## Homo sapiens ZNF329, Zinc finger protein 329

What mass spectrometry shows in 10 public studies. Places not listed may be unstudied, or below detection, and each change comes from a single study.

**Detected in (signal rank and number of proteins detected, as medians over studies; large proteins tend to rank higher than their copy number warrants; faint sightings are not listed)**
• CD34+ hematopoietic stem/progenitor cells	#4700 of 7000 (1 study)
• D283 Med cells	#6500 of 9600 (1 study)
• SNU-C5 cells (Homo sapiens with Escherichia coli)	#6300 of 9100 (1 study)
• MDA-MB-468 cells	#7400 of 11000 (1 study)

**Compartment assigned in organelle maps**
• nucleus	NCI-H1975 cells, NCI-H727 cells

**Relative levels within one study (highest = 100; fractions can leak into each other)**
• HPB-ALL cells 100, P12-ICHIKAWA cells 91, BE-13 cells 75, KARPAS-45 cells 73, down to SEM cells 18

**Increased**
• gefitinib-resistant HCC827/GR vs parental HCC827, in human HCC827 lung adenocarcinoma cells: 2.4× (n=3)
• differentiation for 10 days vs undifferentiated, wild type, in human SH-SY5Y neuroblastoma cells: quantified only in WT differentiated 10 (n=3)

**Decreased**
• day 3 of neuronal differentiation vs undifferentiated iPSCs, in human KOLF2.1J iPSCs differentiated into neurons in culture: 3.1× (n=5)

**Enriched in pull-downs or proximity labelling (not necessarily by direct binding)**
• FLAG-SCRIB pull-down vs control pull-down, in anti-FLAG pull-downs from human HEK293T cells: quantified only in SCRIB bait (n=9)